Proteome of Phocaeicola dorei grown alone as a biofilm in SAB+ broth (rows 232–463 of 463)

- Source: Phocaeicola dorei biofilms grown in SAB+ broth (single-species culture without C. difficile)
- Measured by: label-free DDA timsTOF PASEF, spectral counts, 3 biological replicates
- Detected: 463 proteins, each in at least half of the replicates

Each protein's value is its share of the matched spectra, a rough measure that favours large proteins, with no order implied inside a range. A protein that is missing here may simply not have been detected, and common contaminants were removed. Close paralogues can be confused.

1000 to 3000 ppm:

| gene name | protein name |
| --- | --- |
| adk | Adenylate kinase |
| bglX | Periplasmic beta-glucosidase |
| CE91St7_15300 | Uncharacterized protein |
| CE91St7_19670 | Phosphohexomutase |
| CE91St7_33670 | Putative beta-lactamase-inhibitor-like PepSY-like domain-containing protein |
| CE91St7_44920 | YtxH domain-containing protein |
| DWW04_10750 | Riboflavin synthase |
| DWW04_14750 | DUF3127 domain-containing protein |
| E1I98_18755 | DUF3244 domain-containing protein |
| F2Y44_22940 | Integration host factor subunit beta |
| F2Y61_05060 | TonB-dependent receptor |
| F2Y61_07805 | DUF2723 domain-containing protein |
| F2Z07_25670 | Major capsid protein |
| FSA04_13895 | DJ-1/PfpI family protein |
| GKD17_11670 | Protein BatD |
| gmd | GDP-mannose 4,6-dehydratase |
| pyk | Pyruvate kinase |
| QNN11_06760 | Gfo/Idh/MocA family oxidoreductase |
| QNN11_22080 | Peptidylprolyl isomerase |
| rplS | Large ribosomal subunit protein bL19 |
| rplT | Large ribosomal subunit protein bL20 |
| rpsH | Small ribosomal subunit protein uS8 |
| rpsP | Small ribosomal subunit protein bS16 |
| RVH45_01535 | Glycosyltransferase |

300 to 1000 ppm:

| symbol | name |
| --- | --- |
| A0A5C6L705 | Nitroreductase |
| ansB | L-asparaginase 2 |
| apt | Adenine phosphoribosyltransferase |
| asnS | Asparagine--tRNA ligase |
| CE91St7_00810 | Glycosyl hydrolase-like 10 domain-containing protein |
| CE91St7_02550 | Peptidase S41 |
| CE91St7_03020 | Iron-sulfur cluster carrier protein |
| CE91St7_05240 | Carbamoyl-phosphate synthase (Glutamine-hydrolyzing) |
| CE91St7_06250 | Acid phosphatase |
| CE91St7_06370 | PASTA domain-containing protein |
| CE91St7_07630 | DUF4252 domain-containing protein |
| CE91St7_08150 | Outer membrane beta-barrel protein |
| CE91St7_10160 | DUF4249 domain-containing protein |
| CE91St7_13180 | Rubrerythrin |
| CE91St7_13560 | Tricorn protease homolog |
| CE91St7_13620 | Arylsulfatase |
| CE91St7_13650 | Acetyl-CoA hydrolase |
| CE91St7_14010 | Tricorn protease homolog |
| CE91St7_14210 | DUF3836 domain-containing protein |
| CE91St7_17400 | DUF2795 domain-containing protein |
| CE91St7_18840 | Purine nucleoside phosphorylase |
| CE91St7_19310 | Meso-diaminopimelate D-dehydrogenase |
| CE91St7_20860 | Outer membrane beta-barrel protein |
| CE91St7_21040 | Chromosome segregation protein SMC |
| CE91St7_24240 | N-acetyltransferase |
| CE91St7_25200 | Septum formation initiator family protein |
| CE91St7_25240 | DUF4369 domain-containing protein |
| CE91St7_25790 | Uncharacterized protein |
| CE91St7_25910 | Vitellogenin II |
| CE91St7_26150 | Aldose 1-epimerase |
| CE91St7_26550 | Dabb family protein |
| CE91St7_26630 | NADH peroxidase |
| CE91St7_26680 | Cytosol non-specific dipeptidase |
| CE91St7_26820 | DUF4923 domain-containing protein |
| CE91St7_29050 | DUF4251 domain-containing protein |
| CE91St7_29190 | Inositol-3-phosphate synthase |
| CE91St7_29350 | DUF4847 domain-containing protein |
| CE91St7_30010 | SusC/RagA family TonB-linked outer membrane protein |
| CE91St7_31850 | Uncharacterized protein |
| CE91St7_32400 | Glutamine synthetase |
| CE91St7_32430 | FrrB |
| CE91St7_32860 | 3'-5' exonuclease |
| CE91St7_35570 | D-ribitol-5-phosphate phosphatase |
| CE91St7_36870 | CinA family protein |
| CE91St7_37200 | C4-type zinc ribbon domain-containing protein |
| CE91St7_38600 | ATP synthase subunit B |
| CE91St7_40650 | Acyl dehydratase |
| CE91St7_42850 | Aspartate ammonia-lyase |
| CE91St7_44760 | Cell division protein |
| clpB | Chaperone protein ClpB |
| cysK | Cysteine synthase |
| dapA | 4-hydroxy-tetrahydrodipicolinate synthase |
| deoC | Deoxyribose-phosphate aldolase |
| DWW04_06740 | Glycosidase |
| DWW04_06960 | SusC/RagA family TonB-linked outer membrane protein |
| DWW04_08645 | DUF4292 domain-containing protein |
| DWW04_14095 | TonB-dependent receptor |
| DWW04_15590 | TolC family protein |
| DWW04_16095 | Efflux RND transporter periplasmic adaptor subunit |
| DWW04_18385 | DUF4468 domain-containing protein |
| DWW04_20615 | Saccharopine dehydrogenase family protein |
| E1I98_18560 | RagB/SusD family nutrient uptake outer membrane protein |
| E1I98_20855 | Tetratricopeptide repeat protein |
| E1I98_20900 | alpha-L-fucosidase |
| E1J06_00675 | DUF5115 domain-containing protein |
| E1J06_06345 | Porin |
| E1J06_18625 | TonB-dependent receptor |
| E1J06_19620 | TolC family protein |
| E1J06_20710 | DUF2807 domain-containing protein |
| E1J06_23075 | Uncharacterized protein |
| E1J06_26475 | RagB/SusD family nutrient uptake outer membrane protein |
| efp | Elongation factor P |
| F2Y44_21580 | Dihydroorotase catalytic domain-containing protein |
| F2Y44_22015 | Family 10 glycosylhydrolase |
| F2Y51_12475 | Fimbrillin family protein |
| F2Y51_13185 | beta-N-acetylhexosaminidase |
| F2Y51_22165 | Electron transfer flavoprotein subunit alpha/FixB family protein |
| F2Y61_01380 | DUF1343 domain-containing protein |
| F2Y61_19660 | RagB/SusD family nutrient uptake outer membrane protein |
| F2Z07_05465 | Thiol:disulfide interchange protein |
| F2Z07_08950 | BACON domain-containing protein |
| F2Z07_09525 | SufE family protein |
| F2Z07_12360 | beta-N-acetylhexosaminidase |
| F2Z07_17785 | Endonuclease |
| F2Z07_20900 | Dipeptidase |
| fldA | Flavodoxin |
| FSA04_06625 | Glycoside hydrolase family 2 protein |
| FSA04_08580 | Uncharacterized protein |
| FSA04_09460 | DUF3872 domain-containing protein |
| FSA04_10150 | META domain-containing protein |
| FSA04_10165 | thioredoxin-dependent peroxiredoxin |
| FSA04_10380 | DUF5024 domain-containing protein |
| FSA04_11340 | Glycosyl hydrolase family 88 |
| FSA04_13915 | Peptidoglycan DD-metalloendopeptidase family protein |
| FSA04_17790 | RNA-binding protein |
| FSA04_18175 | Pseudouridine synthase |
| galK | Galactokinase |
| GKD17_00455 | Cation transporter |
| GKD17_08400 | TonB-dependent receptor plug domain-containing protein |
| GKD17_09035 | Lactoylglutathione lyase |
| GKD17_15255 | Linear amide C-N hydrolase |
| GKD17_21815 | Outer membrane lipoprotein carrier protein LolA |
| glgP | Alpha-glucan family phosphorylase |
| gltX | Glutamate--tRNA ligase |
| glyA | Serine hydroxymethyltransferase |
| glyQS | Glycine--tRNA ligase |
| hisA | 1-(5-phosphoribosyl)-5-[(5-phosphoribosylamino)methylideneamino] imidazole-4-carboxamide isomerase |
| ileS | Isoleucine--tRNA ligase |
| KSU80_16880 | Lipocalin family protein |
| KSU80_21495 | Glpgli family protein |
| leuB | 3-isopropylmalate dehydrogenase |
| maf | dTTP/UTP pyrophosphatase |
| pheT | Phenylalanine--tRNA ligase beta subunit |
| proC | Pyrroline-5-carboxylate reductase |
| pulA | Type I pullulanase |
| pyrD | Dihydroorotate dehydrogenase |
| pyrE | Orotate phosphoribosyltransferase |
| pyrH | Uridylate kinase |
| QNN11_06505 | S9 family peptidase |
| QNN11_07840 | Multiple inositol polyphosphate phosphatase 1 |
| QNN11_10155 | M3 family metallopeptidase |
| QNN11_13345 | Aminotransferase class I/II-fold pyridoxal phosphate-dependent enzyme |
| QNN11_15250 | LolA-like putative outer membrane lipoprotein chaperone |
| QNN11_17295 | Aspartokinase |
| QNN11_18600 | Glucosamine-6-phosphate deaminase |
| QNN11_22490 | RagB/SusD family nutrient uptake outer membrane protein |
| QNN11_22835 | AMP-binding protein |
| QNN11_23250 | Uncharacterized protein |
| recA | Protein RecA |
| recQ | DNA helicase RecQ |
| ribB | 3,4-dihydroxy-2-butanone 4-phosphate synthase |
| rocD | ornithine aminotransferase |
| rplC | Large ribosomal subunit protein uL3 |
| rplD | Large ribosomal subunit protein uL4 |
| rplF | Large ribosomal subunit protein uL6 |
| rplM | Large ribosomal subunit protein uL13 |
| rplQ | Large ribosomal subunit protein bL17 |
| rplU | Large ribosomal subunit protein bL21 |
| rplX | Large ribosomal subunit protein uL24 |
| rplY | Large ribosomal subunit protein bL25 |
| rpmB | Large ribosomal subunit protein bL28 |
| rpmC | Large ribosomal subunit protein uL29 |
| rpmI | Large ribosomal subunit protein bL35 |
| rpoB | DNA-directed RNA polymerase subunit beta |
| rpoC | DNA-directed RNA polymerase subunit beta' |
| rprX | histidine kinase |
| rpsC | Small ribosomal subunit protein uS3 |
| rpsI | Small ribosomal subunit protein uS9 |
| rpsM | Small ribosomal subunit protein uS13 |
| rpsR | Small ribosomal subunit protein bS18 |
| rpsT | Small ribosomal subunit protein bS20 |
| rpsU | Small ribosomal subunit protein bS21 |
| RVH45_01930 | TonB-dependent receptor |
| RVH45_10050 | Tetratricopeptide repeat protein |
| RVH45_13235 | Lipoprotein |
| RVH45_13910 | chorismate mutase |
| RVH45_15715 | Efflux RND transporter periplasmic adaptor subunit |
| RVH45_17100 | M3 family metallopeptidase |
| RVH45_21080 | TonB-dependent receptor |
| RVH45_21725 | Tricorn protease homolog |
| RVH45_22500 | Bacterodales T6SS protein TssB |
| secDF | Multifunctional fusion protein |
| topA | DNA topoisomerase 1 |
| typA | Large ribosomal subunit assembly factor BipA |
| tyrS | Tyrosine--tRNA ligase |
| valS | Valine--tRNA ligase |
| vorB | 3-methyl-2-oxobutanoate dehydrogenase subunit VorB |

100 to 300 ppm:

| symbol | description |
| --- | --- |
| aroA | 3-phosphoshikimate 1-carboxyvinyltransferase |
| CE91St7_00080 | tRNA (N(6)-L-threonylcarbamoyladenosine(37)-C(2))-methylthiotransferase MtaB |
| CE91St7_05650 | DUF1599 domain-containing protein |
| CE91St7_06870 | DUF4251 domain-containing protein |
| CE91St7_07110 | Endonuclease |
| CE91St7_08000 | DUF3467 domain-containing protein |
| CE91St7_23500 | AraC family transcriptional regulator |
| CE91St7_24000 | prephenate dehydratase |
| CE91St7_25830 | Uncharacterized protein |
| CE91St7_40320 | Uridine phosphorylase |
| CE91St7_44750 | Glycoside hydrolase |
| CE91St7_45240 | Dihydrodipicolinate synthase family protein |
| DWW04_03155 | Lipoprotein |
| DWW04_05155 | LptE family protein |
| DWW04_14340 | Tetratricopeptide repeat protein |
| DWW04_15630 | TolC family protein |
| DWW04_18810 | DUF3332 domain-containing protein |
| DWW04_22580 | Tetratricopeptide repeat protein |
| E1I98_00435 | Capsule biosynthesis protein |
| E1I98_13190 | Glycosyl hydrolase |
| E1I98_18110 | Glycoside hydrolase family 2 protein |
| E1J06_05565 | Hemin receptor |
| E1J06_19610 | Efflux RND transporter permease subunit |
| F2Y51_09990 | PL29 family lyase N-terminal domain-containing protein |
| F2Y51_17655 | Glycoside hydrolase family 92 protein |
| F2Y61_24785 | Uncharacterized protein |
| F2Z07_15610 | Dipeptidyl-peptidase |
| F2Z07_23755 | ATP-binding protein |
| FSA04_00535 | DUF4136 domain-containing protein |
| FSA04_01370 | Ferritin |
| FSA04_10200 | Biotin/lipoyl-binding protein |
| FSA04_18020 | Lipoprotein |
| KSU80_05565 | ribose-phosphate diphosphokinase |
| leuS | Leucine--tRNA ligase |
| nadC | Probable nicotinate-nucleotide pyrophosphorylase [carboxylating] |
| nuoC | NADH-quinone oxidoreductase subunit C/D |
| proS | Proline--tRNA ligase |
| rfbD | dTDP-4-dehydrorhamnose reductase |
| rplR | Large ribosomal subunit protein uL18 |
| sufB | Fe-S cluster assembly protein SufB |
| sufC | Fe-S cluster assembly ATPase SufC |